# Phenylacetylglutamine

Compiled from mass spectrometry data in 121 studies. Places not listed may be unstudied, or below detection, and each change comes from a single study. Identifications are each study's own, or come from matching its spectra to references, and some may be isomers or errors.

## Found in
  blood plasma (Homo sapiens)	32 studies
  urine (Homo sapiens)	18 studies
  blood serum (Homo sapiens)	15 studies
  feces (Homo sapiens)	12 studies
  stool (Homo sapiens)	3 studies
  K562 cells (Homo sapiens)	3 studies
  cerebrospinal fluid (Homo sapiens)	3 studies
  blood plasma (Rattus norvegicus)	3 studies
  skeletal muscle (Bos taurus)	2 studies
  blood plasma (Mus musculus)	2 studies
  kidney (Mus musculus)	2 studies
  blood serum (Mus musculus)	2 studies
  cecal contents (Mus musculus)	2 studies
  feces (Mus musculus)	2 studies
  urine (Rattus norvegicus)	2 studies
  coastal seawater (microbial community)	2 studies
  feces (microbial community with Homo sapiens)	2 studies
  whole plant (Arabidopsis thaliana)	1 study
  blood serum (Bos taurus)	1 study
  cultured cells (Eggerthella lenta)	1 study
  cultured cells (Fusobacterium nucleatum)	1 study
  infant stool (Homo sapiens)	1 study
  tibia (Homo sapiens)	1 study
  breast milk (Homo sapiens)	1 study
  meconium (Homo sapiens)	1 study
  vaginal fluid (Homo sapiens)	1 study
  scalp (Homo sapiens)	1 study
  blood serum (Homo sapiens with Plasmodium falciparum)	1 study
  liver (Homo sapiens)	1 study
  jejunum lumen (Homo sapiens)	1 study
  saliva (Homo sapiens)	1 study
  intestinal lumen (Homo sapiens)	1 study
  blood (Homo sapiens)	1 study
  thyroid (Homo sapiens)	1 study
  red blood cells (Homo sapiens)	1 study
  tear fluid (Homo sapiens)	1 study
  vitreous humor (Homo sapiens)	1 study
  kidney (Homo sapiens)	1 study
  liver (Macaca fascicularis)	1 study
  blood serum (Macaca fascicularis)	1 study
  hepatic portal vein serum (Macaca fascicularis)	1 study
  brain (Mus musculus)	1 study
  urine (Mus musculus with Bacteroides thetaiotaomicron)	1 study
  urine (Mus musculus with Clostridium sporogenes)	1 study
  feces (Mus musculus with Anaerostipes sp.)	1 study
  feces (Mus musculus with Citrobacter portucalensis)	1 study
  urine (Mus musculus with Anaerostipes sp.)	1 study
  urine (Mus musculus with Citrobacter portucalensis)	1 study
  liver (Mus musculus)	1 study
  blood plasma (Mus musculus with Plasmodium chabaudi)	1 study
  cecal contents (Mus musculus with Eggerthella lenta)	1 study
  large intestine contents (Mus musculus)	1 study
  large intestine contents (Mus musculus with Eggerthella lenta)	1 study
  small intestine contents (Mus musculus)	1 study
  small intestine contents (Mus musculus with Eggerthella lenta)	1 study
  extraocular muscle (Mus musculus)	1 study
  feces (Mus musculus with Limosilactobacillus reuteri)	1 study
  blood (Papio)	1 study
  fruit (Prunus armeniaca)	1 study
  kidney (Rattus norvegicus)	1 study
  liver (Rattus norvegicus)	1 study
  cerebral cortex (Rattus norvegicus)	1 study
  cultured cells (Streptomyces coelicolor)	1 study
  feces (microbial community with Mandrillus sphinx)	1 study
  river water (microbial community)	1 study
  built environment surfaces (microbial community)	1 study

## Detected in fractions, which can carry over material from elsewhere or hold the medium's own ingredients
  HEC-1-A cells, culture medium (Streptococcus pyogenes with Homo sapiens)	1 study
  cultured cells, culture medium (Veillonella parvula)	1 study
  seawater, dissolved organic matter (microbial community)	1 study
  river water, PPL-extractable dissolved organic matter (microbial community)	1 study

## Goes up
  blood plasma of adult humans | lung squamous cell carcinoma vs healthy controls | 1.6-fold (n=31)
  serum of adult people | Crohn disease vs non-IBD controls | 5.3-fold (n=20)
  serum of adult people | Crohn disease vs ulcerative colitis | 7.4-fold (n=20)
  feces of adult C57BL/6 mice | Altered Schaedler Flora colonization vs germ-free | 1.9-fold (n=7)
  urine of adult male Swiss Webster mice | conventional microbiota vs germ-free | 2.4-fold (n=3)
  urine of adult male Swiss Webster mice | Clostridium sporogenes mono-colonization vs germ-free | 2.1-fold (n=3)

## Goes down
  blood plasma of healthy adult volunteers | day 9 (after antibiotics and bowel purge) vs baseline, on omnivore diet | 8.7-fold (n=10)
  blood plasma of healthy adult volunteers | day 9 (after antibiotics and bowel purge) vs baseline, on vegan diet | 11-fold (n=10)
  anterior midshaft tibial cortical bone of human female body donors | skeletonised bone after 219-872 days outdoors vs fresh bone before placement | 6-fold (n=4)
  spent culture medium of Veillonella parvula SKV38 grown in SK medium with nitrate | azathioprine vs no drug, wild-type strain | 1.6-fold (n=4)
  stool of people with primary Clostridioides difficile infection | week 4 vs week 1 after diagnosis | 4.9-fold (n=36)
  feces of infants and young children | age 2 months vs birth | 6.5-fold (n=40)
  feces of infants and young children | age 6 months vs birth | 7.5-fold (n=40)
  feces of infants and young children | age 24 months vs birth | 38-fold (n=40)

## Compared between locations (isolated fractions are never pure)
  Homo sapiens | ccRCC tumour vs adjacent normal kidney, both sampled intraoperatively in vivo | 12-fold lower (n=5)